## Sus scrofa gap junction protein, alpha 5, 40kDa (GJA5)

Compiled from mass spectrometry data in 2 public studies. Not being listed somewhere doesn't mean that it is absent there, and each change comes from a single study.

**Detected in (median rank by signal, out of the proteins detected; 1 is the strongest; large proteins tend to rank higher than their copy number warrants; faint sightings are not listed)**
  left atrium; #1400 of 5200 (1 study)
  right atrium; #2800 of 5200 (1 study)
  lung; #2800 of 4600 (1 study)

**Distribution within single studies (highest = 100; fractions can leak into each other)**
  left atrium 100, right atrium 24